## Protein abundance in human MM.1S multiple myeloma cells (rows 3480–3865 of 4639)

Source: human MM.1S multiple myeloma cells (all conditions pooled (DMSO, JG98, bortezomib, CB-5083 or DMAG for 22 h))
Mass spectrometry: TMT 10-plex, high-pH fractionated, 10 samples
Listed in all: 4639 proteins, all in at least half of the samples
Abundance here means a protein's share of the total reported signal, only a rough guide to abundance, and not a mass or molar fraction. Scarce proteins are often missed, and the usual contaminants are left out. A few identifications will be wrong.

| rank | gene | protein name | amount (ppm) |
| --- | --- | --- | --- |
| 3480 | PDRG1 | p53 and DNA damage-regulated protein 1 | 27 |
| 3481 | ECHDC1 | Ethylmalonyl-CoA decarboxylase | 27 |
| 3482 | RAD54L2 | Helicase ARIP4 | 27 |
| 3483 | LRCH4 | Leucine-rich repeat and calponin homology domain-containing protein 4 | 27 |
| 3484 | DDX59 | Probable ATP-dependent RNA helicase DDX59 | 27 |
| 3485 | NCK2 | Cytoplasmic protein NCK2 | 27 |
| 3486 | SCAF8 | SR-related and CTD-associated factor 8 | 27 |
| 3487 | LUC7L | Putative RNA-binding protein Luc7-like 1 | 27 |
| 3488 | MND1 | Meiotic nuclear division protein 1 homolog | 27 |
| 3489 | RINT1 | RAD50-interacting protein 1 | 27 |
| 3490 | FLYWCH1 | FLYWCH-type zinc finger-containing protein 1 | 27 |
| 3491 | CDCA3 | Cell division cycle-associated protein 3 | 27 |
| 3492 | RPP30 | Ribonuclease P protein subunit p30 | 27 |
| 3493 | LPIN1 | Phosphatidate phosphatase LPIN1 | 27 |
| 3494 | C11orf54 | Ester hydrolase C11orf54 | 27 |
| 3495 | AAGAB | Alpha- and gamma-adaptin-binding protein p34 | 27 |
| 3496 | SOAT1 | Sterol O-acyltransferase 1 | 27 |
| 3497 | VIRMA | Protein virilizer homolog | 27 |
| 3498 | MED4 | Mediator of RNA polymerase II transcription subunit 4 | 27 |
| 3499 | LSR | Lipolysis-stimulated lipoprotein receptor | 27 |
| 3500 | MTCH1 | Mitochondrial carrier homolog 1 | 27 |
| 3501 | CLN5 | Bis(monoacylglycero)phosphate synthase CLN5 | 26 |
| 3502 | RARS2 | Probable arginine--tRNA ligase, mitochondrial | 26 |
| 3503 | CUL5 | Cullin-5 | 26 |
| 3504 | RGS1 | Regulator of G-protein signaling 1 | 26 |
| 3505 | CNNM3 | Metal transporter CNNM3 | 26 |
| 3506 | DNAJC17 | DnaJ homolog subfamily C member 17 | 26 |
| 3507 | TSPAN7 | Tetraspanin-7 | 26 |
| 3508 | UBAC2 | Ubiquitin-associated domain-containing protein 2 | 26 |
| 3509 | GABARAPL2 | Gamma-aminobutyric acid receptor-associated protein-like 2 | 26 |
| 3510 | CIAO2A | Cytosolic iron-sulfur assembly component 2A | 26 |
| 3511 | CSNK1G2/CSNK1G3 | Casein kinase I isoform gamma-2 | 26 |
| 3512 | POLR2J/POLR2J3/POLR2J2 | DNA-directed RNA polymerase II subunit RPB11-a | 26 |
| 3513 | GIT2 | ARF GTPase-activating protein GIT2 | 26 |
| 3514 | SPEN | Msx2-interacting protein | 26 |
| 3515 | CASP6 | Caspase-6 | 26 |
| 3516 | ATM | Serine-protein kinase ATM | 26 |
| 3517 | PSD4 | PH and SEC7 domain-containing protein 4 | 26 |
| 3518 | P3H1 | Prolyl 3-hydroxylase 1 | 26 |
| 3519 | ZNF281 | Zinc finger protein 281 | 26 |
| 3520 | SPOUT1 | 28S rRNA (uridine-N(3))-methyltransferase | 26 |
| 3521 | GM2A | Ganglioside GM2 activator | 26 |
| 3522 | SPECC1L | Cytospin-A | 26 |
| 3523 | EXOSC4 | Exosome complex component RRP41 | 26 |
| 3524 | SRFBP1 | Serum response factor-binding protein 1 | 26 |
| 3525 | NOC4L | Nucleolar complex protein 4 homolog | 26 |
| 3526 | SBNO1 | Protein strawberry notch homolog 1 | 26 |
| 3527 | TOM1 | Target of Myb1 membrane trafficking protein | 26 |
| 3528 | POLA2 | DNA polymerase alpha subunit B | 26 |
| 3529 | MTMR14 | Phosphatidylinositol-3,5-bisphosphate 3-phosphatase MTMR14 | 26 |
| 3530 | HDAC7 | Histone deacetylase 7 | 26 |
| 3531 | CDK5RAP1 | Mitochondrial tRNA methylthiotransferase CDK5RAP1 | 26 |
| 3532 | CDK12 | Cyclin-dependent kinase 12 | 26 |
| 3533 | USF2 | Upstream stimulatory factor 2 | 26 |
| 3534 | NR2C2AP | Nuclear receptor 2C2-associated protein | 26 |
| 3535 | ARHGAP25 | Rho GTPase-activating protein 25 | 26 |
| 3536 | ZBTB40 | Zinc finger and BTB domain-containing protein 40 | 26 |
| 3537 | GSK3A | Glycogen synthase kinase-3 alpha | 26 |
| 3538 | CARMIL2 | Capping protein, Arp2/3 and myosin-I linker protein 2 | 26 |
| 3539 | STX18 | Syntaxin-18 | 26 |
| 3540 | PCYT2 | Ethanolamine-phosphate cytidylyltransferase | 26 |
| 3541 | C1orf21 | Uncharacterized protein C1orf21 | 26 |
| 3542 | NADSYN1 | Glutamine-dependent NAD(+) synthetase | 25 |
| 3543 | PDE4DIP | Myomegalin | 25 |
| 3544 | IQSEC1 | IQ motif and SEC7 domain-containing protein 1 | 25 |
| 3545 | RBM7 | RNA-binding protein 7 | 25 |
| 3546 | RABEPK | Rab9 effector protein with kelch motifs | 25 |
| 3547 | UBE2H | Ubiquitin-conjugating enzyme E2 H | 25 |
| 3548 | SKA1 | SKA complex subunit 1 | 25 |
| 3549 | FUNDC2 | FUN14 domain-containing protein 2 | 25 |
| 3550 | F13A1 | Coagulation factor XIII A chain | 25 |
| 3551 | BEND3 | BEN domain-containing protein 3 | 25 |
| 3552 | NDUFB1 | NADH dehydrogenase [ubiquinone] 1 beta subcomplex subunit 1 | 25 |
| 3553 | LRRC20 | Leucine-rich repeat-containing protein 20 | 25 |
| 3554 | TSC1 | Hamartin | 25 |
| 3555 | RASA3 | Ras GTPase-activating protein 3 | 25 |
| 3556 | MOCS2 | Molybdopterin synthase sulfur carrier subunit | 25 |
| 3557 | AP1S1 | AP-1 complex subunit sigma-1A | 25 |
| 3558 | UTS2 | Urotensin-2 | 25 |
| 3559 | POLG | DNA polymerase subunit gamma-1 | 25 |
| 3560 | COMMD6 | COMM domain-containing protein 6 | 25 |
| 3561 | LDAH | Lipid droplet-associated hydrolase | 25 |
| 3562 | SUGP1 | SURP and G-patch domain-containing protein 1 | 25 |
| 3563 | ENY2 | Transcription and mRNA export factor ENY2 | 25 |
| 3564 | TAPT1 | Transmembrane anterior posterior transformation protein 1 homolog | 25 |
| 3565 | BBX | HMG box transcription factor BBX | 25 |
| 3566 | SEPTIN10 | Septin-10 | 25 |
| 3567 | CTSA | Lysosomal protective protein | 25 |
| 3568 | HIKESHI | Protein Hikeshi | 25 |
| 3569 | TXNDC15 | Thioredoxin domain-containing protein 15 | 25 |
| 3570 | RAD18 | E3 ubiquitin-protein ligase RAD18 | 25 |
| 3571 | RABAC1 | Prenylated Rab acceptor protein 1 | 25 |
| 3572 | ZMIZ2 | Zinc finger MIZ domain-containing protein 2 | 25 |
| 3573 | BNIP1 | Vesicle transport protein SEC20 | 25 |
| 3574 | MED29 | Mediator of RNA polymerase II transcription subunit 29 | 25 |
| 3575 | TMC8 | Transmembrane channel-like protein 8 | 25 |
| 3576 | STARD7 | StAR-related lipid transfer protein 7, mitochondrial | 25 |
| 3577 | EMC3 | ER membrane protein complex subunit 3 | 25 |
| 3578 | MNAT1 | CDK-activating kinase assembly factor MAT1 | 25 |
| 3579 | TREX1 | Three-prime repair exonuclease 1 | 25 |
| 3580 | ZNF330 | Zinc finger protein 330 | 25 |
| 3581 | EAPP | E2F-associated phosphoprotein | 24 |
| 3582 | SESN2 | Sestrin-2 | 24 |
| 3583 | PTRHD1 | Putative peptidyl-tRNA hydrolase PTRHD1 | 24 |
| 3584 | NR3C1 | Glucocorticoid receptor | 24 |
| 3585 | ATG4B | Cysteine protease ATG4B | 24 |
| 3586 | KRI1 | Protein KRI1 homolog | 24 |
| 3587 | PAFAH1B2 | Platelet-activating factor acetylhydrolase IB subunit alpha2 | 24 |
| 3588 | RBM15B | Putative RNA-binding protein 15B | 24 |
| 3589 | RRAS2 | Ras-related protein R-Ras2 | 24 |
| 3590 | NOL9 | Polynucleotide 5'-hydroxyl-kinase NOL9 | 24 |
| 3591 | STX17 | Syntaxin-17 | 24 |
| 3592 | MOB1A/MOB1B | MOB kinase activator 1A | 24 |
| 3593 | GALK2 | N-acetylgalactosamine kinase | 24 |
| 3594 | PTPRA | Receptor-type tyrosine-protein phosphatase alpha | 24 |
| 3595 | NFYB | Nuclear transcription factor Y subunit beta | 24 |
| 3596 | SINHCAF | SIN3-HDAC complex-associated factor | 24 |
| 3597 | TBC1D23 | TBC1 domain family member 23 | 24 |
| 3598 | Mgu | Uroporphyrinogen-III synthase | 24 |
| 3599 | DNAAF10 | Dynein axonemal assembly factor 10 | 24 |
| 3600 | LAMP5 | Lysosome-associated membrane glycoprotein 5 | 24 |
| 3601 | TIMM29 | Mitochondrial import inner membrane translocase subunit Tim29 | 24 |
| 3602 | ZNHIT2 | Zinc finger HIT domain-containing protein 2 | 24 |
| 3603 | RPUSD2 | Pseudouridylate synthase RPUSD2 | 24 |
| 3604 | COBLL1 | Cordon-bleu protein-like 1 | 24 |
| 3605 | PPP2R5D | Serine/threonine-protein phosphatase 2A 56 kDa regulatory subunit delta isoform | 24 |
| 3606 | POLB | DNA polymerase beta | 24 |
| 3607 | ABT1 | Activator of basal transcription 1 | 24 |
| 3608 | BCAT2 | Branched-chain-amino-acid aminotransferase, mitochondrial | 24 |
| 3609 | TNKS/TNKS2 | Poly [ADP-ribose] polymerase tankyrase-1 | 24 |
| 3610 | TRMT61A | tRNA (adenine(58)-N(1))-methyltransferase catalytic subunit TRMT61A | 24 |
| 3611 | AP2A2 | AP-2 complex subunit alpha-2 | 24 |
| 3612 | VAMP7 | Vesicle-associated membrane protein 7 | 24 |
| 3613 | UNK | RING finger protein unkempt homolog | 24 |
| 3614 | TTC9C | Tetratricopeptide repeat protein 9C | 24 |
| 3615 | ANKLE2 | Ankyrin repeat and LEM domain-containing protein 2 | 24 |
| 3616 | PSMB3 | Proteasome subunit beta type-3 | 24 |
| 3617 | IFI35 | Interferon-induced 35 kDa protein | 24 |
| 3618 | YIPF5 | Protein YIPF5 | 24 |
| 3619 | RNF14 | E3 ubiquitin-protein ligase RNF14 | 24 |
| 3620 | MACO1 | Macoilin | 24 |
| 3621 | MROH1 | Maestro heat-like repeat-containing protein family member 1 | 24 |
| 3622 | MED28 | Mediator of RNA polymerase II transcription subunit 28 | 24 |
| 3623 | HINT3 | Adenosine 5'-monophosphoramidase HINT3 | 23 |
| 3624 | VTA1 | Vacuolar protein sorting-associated protein VTA1 homolog | 23 |
| 3625 | KIF3A | Kinesin-like protein KIF3A | 23 |
| 3626 | PARD3 | Partitioning defective 3 homolog | 23 |
| 3627 | IRF2BPL | Probable E3 ubiquitin-protein ligase IRF2BPL | 23 |
| 3628 | MTARC2 | Mitochondrial amidoxime reducing component 2 | 23 |
| 3629 | MED15 | Mediator of RNA polymerase II transcription subunit 15 | 23 |
| 3630 | RPS19BP1 | Active regulator of SIRT1 | 23 |
| 3631 | RETREG3 | Reticulophagy regulator 3 | 23 |
| 3632 | SUPT20H | Transcription factor SPT20 homolog | 23 |
| 3633 | DCTN6 | Dynactin subunit 6 | 23 |
| 3634 | COG3 | Conserved oligomeric Golgi complex subunit 3 | 23 |
| 3635 | CEP55 | Centrosomal protein of 55 kDa | 23 |
| 3636 | VTI1A | Vesicle transport through interaction with t-SNAREs homolog 1A | 23 |
| 3637 | SPC25 | Kinetochore protein Spc25 | 23 |
| 3638 | ARHGAP27 | Rho GTPase-activating protein 27 | 23 |
| 3639 | CSNK1E | Casein kinase I isoform epsilon | 23 |
| 3640 | FSAF1 | 40S small subunit processome assembly factor 1 | 23 |
| 3641 | TIMM17A | Mitochondrial import inner membrane translocase subunit Tim17-A | 23 |
| 3642 | AKAP1 | A-kinase anchor protein 1, mitochondrial | 23 |
| 3643 | TMEM11 | Transmembrane protein 11, mitochondrial | 23 |
| 3644 | CKS2 | Cyclin-dependent kinases regulatory subunit 2 | 23 |
| 3645 | RNF121/RNF175 | E3 ubiquitin ligase RNF121 | 23 |
| 3646 | MPDU1 | Mannose-P-dolichol utilization defect 1 protein | 23 |
| 3647 | APOBEC3G | DNA dC->dU-editing enzyme APOBEC-3G | 23 |
| 3648 | KYAT3 | Kynurenine--oxoglutarate transaminase 3 | 23 |
| 3649 | PCTP | Phosphatidylcholine transfer protein | 23 |
| 3650 | ZNF800 | Zinc finger protein 800 | 23 |
| 3651 | SLC19A1 | Reduced folate transporter | 23 |
| 3652 | KATNA1 | Katanin p60 ATPase-containing subunit A1 | 23 |
| 3653 | NUDT1 | Oxidized purine nucleoside triphosphate hydrolase | 23 |
| 3654 | MBOAT7 | Membrane-bound acylglycerophosphatidylinositol O-acyltransferase MBOAT7 | 23 |
| 3655 | PHF8 | Histone lysine demethylase PHF8 | 23 |
| 3656 | MRI1 | Methylthioribose-1-phosphate isomerase | 23 |
| 3657 | KIAA0930 | Uncharacterized protein KIAA0930 | 23 |
| 3658 | ST7 | Suppressor of tumorigenicity 7 protein | 23 |
| 3659 | GNB1L | Guanine nucleotide-binding protein subunit beta-like protein 1 | 23 |
| 3660 | SNX18 | Sorting nexin-18 | 23 |
| 3661 | TMEM192 | Transmembrane protein 192 | 23 |
| 3662 | AGL | Glycogen debranching enzyme | 23 |
| 3663 | TMOD1 | Tropomodulin-1 | 23 |
| 3664 | CHCHD7 | Coiled-coil-helix-coiled-coil-helix domain-containing protein 7 | 23 |
| 3665 | DDX55 | ATP-dependent RNA helicase DDX55 | 23 |
| 3666 | WNT10A | Protein Wnt-10a | 23 |
| 3667 | THEM6 | Protein THEM6 | 23 |
| 3668 | ADD3 | Gamma-adducin | 23 |
| 3669 | UNG | Uracil-DNA glycosylase | 23 |
| 3670 | CTSO | Cathepsin O | 22 |
| 3671 | MTFR1L | Mitochondrial fission regulator 1-like | 22 |
| 3672 | ANKRD54 | Ankyrin repeat domain-containing protein 54 | 22 |
| 3673 | MFGE8 | Lactadherin | 22 |
| 3674 | KIF18B | Kinesin-like protein KIF18B | 22 |
| 3675 | UBAP1 | Ubiquitin-associated protein 1 | 22 |
| 3676 | USP13 | Ubiquitin carboxyl-terminal hydrolase 13 | 22 |
| 3677 | TAF5 | Transcription initiation factor TFIID subunit 5 | 22 |
| 3678 | NKAP | NF-kappa-B-activating protein | 22 |
| 3679 | PSMG2 | Proteasome assembly chaperone 2 | 22 |
| 3680 | CCNT1 | Cyclin-T1 | 22 |
| 3681 | MLST8 | Target of rapamycin complex subunit LST8 | 22 |
| 3682 | NUMB/NUMBL | Protein numb homolog | 22 |
| 3683 | CRADD | Death domain-containing protein CRADD | 22 |
| 3684 | HSBP1 | Heat shock factor-binding protein 1 | 22 |
| 3685 | SCNN1B | Epithelial sodium channel subunit beta | 22 |
| 3686 | FAM111A | Serine protease FAM111A | 22 |
| 3687 | STAM | Signal transducing adapter molecule 1 | 22 |
| 3688 | EXD2 | Exonuclease 3'-5' domain-containing protein 2 | 22 |
| 3689 | EIF4EBP1 | Eukaryotic translation initiation factor 4E-binding protein 1 | 22 |
| 3690 | HS1BP3 | HCLS1-binding protein 3 | 22 |
| 3691 | RPUSD4 | Pseudouridylate synthase RPUSD4, mitochondrial | 22 |
| 3692 | SMG1 | Serine/threonine-protein kinase SMG1 | 22 |
| 3693 | ARMC10 | Armadillo repeat-containing protein 10 | 22 |
| 3694 | SH2D4A | SH2 domain-containing protein 4A | 22 |
| 3695 | STIM2 | Stromal interaction molecule 2 | 22 |
| 3696 | TMEM41B | Transmembrane protein 41B | 22 |
| 3697 | TDRD3 | Tudor domain-containing protein 3 | 22 |
| 3698 | GON7 | EKC/KEOPS complex subunit GON7 | 22 |
| 3699 | CCNK | Cyclin-K | 22 |
| 3700 | PIK3R4 | Phosphoinositide 3-kinase regulatory subunit 4 | 22 |
| 3701 | PRMT7 | Protein arginine N-methyltransferase 7 | 22 |
| 3702 | DEGS1 | Sphingolipid delta(4)-desaturase DES1 | 22 |
| 3703 | STAT3 | Signal transducer and activator of transcription 3 | 22 |
| 3704 | NDUFAF7 | Protein arginine methyltransferase NDUFAF7, mitochondrial | 22 |
| 3705 | SIRT2 | NAD-dependent protein deacetylase sirtuin-2 | 22 |
| 3706 | CLCN3 | H(+)/Cl(-) exchange transporter 3 | 22 |
| 3707 | MAN1B1 | Endoplasmic reticulum mannosyl-oligosaccharide 1,2-alpha-mannosidase | 22 |
| 3708 | CADM1 | Cell adhesion molecule 1 | 22 |
| 3709 | DHX57 | Putative ATP-dependent RNA helicase DHX57 | 21 |
| 3710 | KIF3B | Kinesin-like protein KIF3B | 21 |
| 3711 | HECTD1 | E3 ubiquitin-protein ligase HECTD1 | 21 |
| 3712 | EXOSC2 | Exosome complex component RRP4 | 21 |
| 3713 | PDF | Peptide deformylase, mitochondrial | 21 |
| 3714 | FOCAD | Focadhesin | 21 |
| 3715 | MOB4 | MOB-like protein phocein | 21 |
| 3716 | TRIM65 | E3 ubiquitin-protein ligase TRIM65 | 21 |
| 3717 | ATP11B | Phospholipid-transporting ATPase IF | 21 |
| 3718 | PIH1D1 | PIH1 domain-containing protein 1 | 21 |
| 3719 | ANKRD10 | Ankyrin repeat domain-containing protein 10 | 21 |
| 3720 | DGCR8 | Microprocessor complex subunit DGCR8 | 21 |
| 3721 | MICAL3 | [F-actin]-monooxygenase MICAL3 | 21 |
| 3722 | ZC3H7A | Zinc finger CCCH domain-containing protein 7A | 21 |
| 3723 | MED18 | Mediator of RNA polymerase II transcription subunit 18 | 21 |
| 3724 | ARHGAP17 | Rho GTPase-activating protein 17 | 21 |
| 3725 | ABCB10 | ATP-binding cassette sub-family B member 10, mitochondrial | 21 |
| 3726 | BORCS6 | BLOC-1-related complex subunit 6 | 21 |
| 3727 | LIMS1 | LIM and senescent cell antigen-like-containing domain protein 1 | 21 |
| 3728 | CARS2 | Probable cysteine--tRNA ligase, mitochondrial | 21 |
| 3729 | ARMT1 | Damage-control phosphatase ARMT1 | 21 |
| 3730 | UBR3 | E3 ubiquitin-protein ligase UBR3 | 21 |
| 3731 | TANK | TRAF family member-associated NF-kappa-B activator | 21 |
| 3732 | TAF6 | Transcription initiation factor TFIID subunit 6 | 21 |
| 3733 | BRAT1 | Integrator complex assembly factor BRAT1 | 21 |
| 3734 | PYROXD1 | Pyridine nucleotide-disulfide oxidoreductase domain-containing protein 1 | 21 |
| 3735 | CDCA2 | Cell division cycle-associated protein 2 | 21 |
| 3736 | BAZ1A | Bromodomain adjacent to zinc finger domain protein 1A | 21 |
| 3737 | WDR89 | WD repeat-containing protein 89 | 21 |
| 3738 | TCF3 | Transcription factor E2-alpha | 21 |
| 3739 | TXNIP | Thioredoxin-interacting protein | 21 |
| 3740 | STX10 | Syntaxin-10 | 21 |
| 3741 | ZNF143 | Zinc finger protein 143 | 21 |
| 3742 | CNOT4 | CCR4-NOT transcription complex subunit 4 | 21 |
| 3743 | ZNF593 | Zinc finger protein 593 | 21 |
| 3744 | AGPAT3 | 1-acyl-sn-glycerol-3-phosphate acyltransferase gamma | 21 |
| 3745 | TTC7A | Tetratricopeptide repeat protein 7A | 21 |
| 3746 | KANSL1 | KAT8 regulatory NSL complex subunit 1 | 21 |
| 3747 | QRSL1 | Glutamyl-tRNA(Gln) amidotransferase subunit A, mitochondrial | 21 |
| 3748 | KBTBD8 | Kelch repeat and BTB domain-containing protein 8 | 21 |
| 3749 | FUCA2 | Plasma alpha-L-fucosidase | 21 |
| 3750 | TFDP1 | Transcription factor Dp-1 | 21 |
| 3751 | RABGGTA | Geranylgeranyl transferase type-2 subunit alpha | 21 |
| 3752 | CRTAP | Cartilage-associated protein | 21 |
| 3753 | TEX2 | Testis-expressed protein 2 | 21 |
| 3754 | PHF14 | PHD finger protein 14 | 21 |
| 3755 | FBXO22 | F-box only protein 22 | 21 |
| 3756 | UBQLN4 | Ubiquilin-4 | 21 |
| 3757 | MDP1 | Magnesium-dependent phosphatase 1 | 21 |
| 3758 | FAT1 | Protocadherin Fat 1 | 21 |
| 3759 | TRMT10A | tRNA methyltransferase 10 homolog A | 21 |
| 3760 | KHK | Ketohexokinase | 20 |
| 3761 | ORC2 | Origin recognition complex subunit 2 | 20 |
| 3762 | KIAA2013 | Uncharacterized protein KIAA2013 | 20 |
| 3763 | NEK1 | Serine/threonine-protein kinase Nek1 | 20 |
| 3764 | KLC4 | Kinesin light chain 4 | 20 |
| 3765 | ZNF512B | Zinc finger protein 512B | 20 |
| 3766 | MGMT | Methylated-DNA--protein-cysteine methyltransferase | 20 |
| 3767 | SCAMP1 | Secretory carrier-associated membrane protein 1 | 20 |
| 3768 | UBXN7 | UBX domain-containing protein 7 | 20 |
| 3769 | ZCRB1 | Zinc finger CCHC-type and RNA-binding motif-containing protein 1 | 20 |
| 3770 | RAD51AP1 | RAD51-associated protein 1 | 20 |
| 3771 | VMP1 | Vacuole membrane protein 1 | 20 |
| 3772 | NEPRO | Nucleolus and neural progenitor protein | 20 |
| 3773 | CFAP410 | Cilia- and flagella-associated protein 410 | 20 |
| 3774 | IREB2 | Iron-responsive element-binding protein 2 | 20 |
| 3775 | LIN9 | Protein lin-9 homolog | 20 |
| 3776 | PCF11 | Pre-mRNA cleavage complex 2 protein Pcf11 | 20 |
| 3777 | TMEM63A | Mechanosensitive cation channel TMEM63A | 20 |
| 3778 | TXNRD2 | Thioredoxin reductase 2, mitochondrial | 20 |
| 3779 | AP3M1 | AP-3 complex subunit mu-1 | 20 |
| 3780 | GMIP | GEM-interacting protein | 20 |
| 3781 | UBE2J1 | Ubiquitin-conjugating enzyme E2 J1 | 20 |
| 3782 | ZC3H8 | Zinc finger CCCH domain-containing protein 8 | 20 |
| 3783 | PRPF18 | Pre-mRNA-splicing factor 18 | 20 |
| 3784 | COX20 | Cytochrome c oxidase assembly protein COX20, mitochondrial | 20 |
| 3785 | ATPAF2 | ATP synthase mitochondrial F1 complex assembly factor 2 | 20 |
| 3786 | MAN1A1 | Mannosyl-oligosaccharide 1,2-alpha-mannosidase IA | 20 |
| 3787 | METTL15 | 12S rRNA N(4)-cytidine methyltransferase METTL15 | 20 |
| 3788 | CAMK2G | Calcium/calmodulin-dependent protein kinase type II subunit gamma | 20 |
| 3789 | PRKCD | Protein kinase C delta type | 20 |
| 3790 | MSTO1 | Protein misato homolog 1 | 20 |
| 3791 | FRMD8 | FERM domain-containing protein 8 | 20 |
| 3792 | NCDN | Neurochondrin | 20 |
| 3793 | CHEK2 | Serine/threonine-protein kinase Chk2 | 20 |
| 3794 | DAXX | Death domain-associated protein 6 | 20 |
| 3795 | RBMS1/RBMS2 | RNA-binding motif, single-stranded-interacting protein 1 | 20 |
| 3796 | TSEN54 | tRNA-splicing endonuclease subunit Sen54 | 20 |
| 3797 | RGS14 | Regulator of G-protein signaling 14 | 19 |
| 3798 | PBX2 | Pre-B-cell leukemia transcription factor 2 | 19 |
| 3799 | RPF1 | Ribosome production factor 1 | 19 |
| 3800 | CNOT7 | CCR4-NOT transcription complex subunit 7 | 19 |
| 3801 | PRMT3 | Protein arginine N-methyltransferase 3 | 19 |
| 3802 | CDC26 | Anaphase-promoting complex subunit CDC26 | 19 |
| 3803 | PRIM2 | DNA primase large subunit | 19 |
| 3804 | IFIT5 | Interferon-induced protein with tetratricopeptide repeats 5 | 19 |
| 3805 | MTF2 | Metal-response element-binding transcription factor 2 | 19 |
| 3806 | CIAO2B | Cytosolic iron-sulfur assembly component 2B | 19 |
| 3807 | ACBD5 | Acyl-CoA-binding domain-containing protein 5 | 19 |
| 3808 | GSN | Gelsolin | 19 |
| 3809 | ERN1 | Serine/threonine-protein kinase/endoribonuclease IRE1 | 19 |
| 3810 | CPPED1 | Serine/threonine-protein phosphatase CPPED1 | 19 |
| 3811 | FCHSD2 | F-BAR and double SH3 domains protein 2 | 19 |
| 3812 | SELENOI | Ethanolaminephosphotransferase 1 | 19 |
| 3813 | TRPT1 | tRNA 2'-phosphotransferase 1 | 19 |
| 3814 | SCAMP4 | Secretory carrier-associated membrane protein 4 | 19 |
| 3815 | MRPS24 | Small ribosomal subunit protein uS3m | 19 |
| 3816 | CHRAC1 | Chromatin accessibility complex protein 1 | 19 |
| 3817 | KCMF1 | E3 ubiquitin-protein ligase KCMF1 | 19 |
| 3818 | PAIP1 | Polyadenylate-binding protein-interacting protein 1 | 19 |
| 3819 | METTL14 | N(6)-adenosine-methyltransferase non-catalytic subunit METTL14 | 19 |
| 3820 | ALG13 | UDP-N-acetylglucosamine transferase subunit ALG13 | 19 |
| 3821 | ORC1 | Origin recognition complex subunit 1 | 19 |
| 3822 | RBM47 | RNA-binding protein 47 | 19 |
| 3823 | MAPT | Microtubule-associated protein tau | 19 |
| 3824 | BUB1B | Mitotic checkpoint serine/threonine-protein kinase BUB1 beta | 19 |
| 3825 | THADA | tRNA (32-2'-O)-methyltransferase regulator THADA | 19 |
| 3826 | PRRC2B | Protein PRRC2B | 19 |
| 3827 | HDHD3 | Haloacid dehalogenase-like hydrolase domain-containing protein 3 | 19 |
| 3828 | N4BP2 | NEDD4-binding protein 2 | 19 |
| 3829 | TRUB2/MAP3K7 | Pseudouridylate synthase TRUB2, mitochondrial | 19 |
| 3830 | BAG1 | BAG family molecular chaperone regulator 1 | 19 |
| 3831 | ZFC3H1 | Zinc finger C3H1 domain-containing protein | 19 |
| 3832 | PDCD7 | Programmed cell death protein 7 | 19 |
| 3833 | HLA-DRA | HLA class II histocompatibility antigen, DR alpha chain | 19 |
| 3834 | BLOC1S5 | Biogenesis of lysosome-related organelles complex 1 subunit 5 | 19 |
| 3835 | GSTCD | Glutathione S-transferase C-terminal domain-containing protein | 19 |
| 3836 | XPOT | Exportin-T | 19 |
| 3837 | MGME1 | Mitochondrial genome maintenance exonuclease 1 | 19 |
| 3838 | RHEB | GTP-binding protein Rheb | 19 |
| 3839 | BUB1 | Mitotic checkpoint serine/threonine-protein kinase BUB1 | 19 |
| 3840 | CTSZ | Cathepsin Z | 19 |
| 3841 | RAI1 | Retinoic acid-induced protein 1 | 19 |
| 3842 | METTL2A | tRNA N(3)-cytidine methyltransferase METTL2A | 19 |
| 3843 | PPP3R1 | Calcineurin subunit B type 1 | 19 |
| 3844 | SLC35E1 | Solute carrier family 35 member E1 | 18 |
| 3845 | BRD7 | Bromodomain-containing protein 7 | 18 |
| 3846 | CLP1 | Polyribonucleotide 5'-hydroxyl-kinase Clp1 | 18 |
| 3847 | CIZ1 | Cip1-interacting zinc finger protein | 18 |
| 3848 | CD58 | Lymphocyte function-associated antigen 3 | 18 |
| 3849 | METTL26 | Methyltransferase-like 26 | 18 |
| 3850 | NHLRC2 | NHL repeat-containing protein 2 | 18 |
| 3851 | ENPP4 | Bis(5'-adenosyl)-triphosphatase ENPP4 | 18 |
| 3852 | DENND4C | DENN domain-containing protein 4C | 18 |
| 3853 | TIMM10B | Mitochondrial import inner membrane translocase subunit Tim10 B | 18 |
| 3854 | AKNA | Microtubule organization protein AKNA | 18 |
| 3855 | SFR1 | Swi5-dependent recombination DNA repair protein 1 homolog | 18 |
| 3856 | ZBTB8OS | Protein archease | 18 |
| 3857 | SPAST | Spastin | 18 |
| 3858 | SNRPD1 | Small nuclear ribonucleoprotein Sm D1 | 18 |
| 3859 | CCDC7/MCM10/ENOX1 | Coiled-coil domain-containing protein 7 | 18 |
| 3860 | TFAP4 | Transcription factor AP-4 | 18 |
| 3861 | WARS2 | Tryptophan--tRNA ligase, mitochondrial | 18 |
| 3862 | NECAP1 | Adaptin ear-binding coat-associated protein 1 | 18 |
| 3863 | SP140L | Nuclear body protein SP140-like protein | 18 |
| 3864 | PRKCI | Protein kinase C iota type | 18 |
| 3865 | EIF4G3 | Eukaryotic translation initiation factor 4 gamma 3 | 18 |